Competition of aldehyde dehydrogenase probe labeling by excess retinal in human A549 cells

A549 lung cancer cells were pre-treated with a high concentration of retinal, the natural substrate of retinaldehyde dehydrogenases. The retinal-mimicking probe STA-181 was then added. Labeled proteins were clicked to biotin, enriched on avidin and quantified by label-free mass spectrometry, and compared with cells given the probe alone. Proteins that bind retinal should capture less probe.

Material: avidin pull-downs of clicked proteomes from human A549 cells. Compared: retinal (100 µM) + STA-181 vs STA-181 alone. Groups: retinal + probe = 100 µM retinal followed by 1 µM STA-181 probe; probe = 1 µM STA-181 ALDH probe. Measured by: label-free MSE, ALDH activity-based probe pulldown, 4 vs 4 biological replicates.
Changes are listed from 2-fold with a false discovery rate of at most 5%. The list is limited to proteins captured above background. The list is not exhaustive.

Of 213 proteins compared, none was higher and 11 lower in “retinal + probe” than in “probe”.

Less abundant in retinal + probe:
{"gene": "NCEH1", "accession": "Q6PIU2", "protein": "Neutral cholesterol ester hydrolase 1", "fold_change": "4.3×"}
{"gene": "ESYT2", "accession": "A0FGR8", "protein": "Extended synaptotagmin-2", "fold_change": "2.9×"}
{"gene": "PRAF2", "accession": "O60831", "protein": "PRA1 family protein 2", "fold_change": "2.7×"}
{"gene": "GPX8", "accession": "Q8TED1", "protein": "Probable glutathione peroxidase 8", "fold_change": "2.7×"}
{"gene": "ALDH3A2", "accession": "P51648", "protein": "Aldehyde dehydrogenase family 3 member A2", "fold_change": "2.6×"}
{"gene": "CKAP4", "accession": "Q07065", "protein": "Cytoskeleton-associated protein 4", "fold_change": "2.6×"}
{"gene": "ATP2A2", "accession": "P16615", "protein": "Sarcoplasmic/endoplasmic reticulum calcium ATPase 2", "fold_change": "2.4×"}
{"gene": "VDAC1", "accession": "P21796", "protein": "Non-selective voltage-gated ion channel VDAC1", "fold_change": "2.3×"}
{"gene": "TMEM245", "accession": "Q9H330", "protein": "Transmembrane protein 245", "fold_change": "2.3×"}
{"gene": "HINT3", "accession": "Q9NQE9", "protein": "Adenosine 5'-monophosphoramidase HINT3", "fold_change": "2.2×"}
{"gene": "STT3A", "accession": "P46977", "protein": "Dolichyl-diphosphooligosaccharide--protein glycosyltransferase subunit STT3A", "fold_change": "2×"}

Retinal reduced labeling of ALDH3A2. It also reduced labeling of several endoplasmic reticulum membrane proteins: NCEH1, ESYT2, CKAP4, ATP2A2, GPX8 and STT3A. ALDH2 was not among the reduced proteins.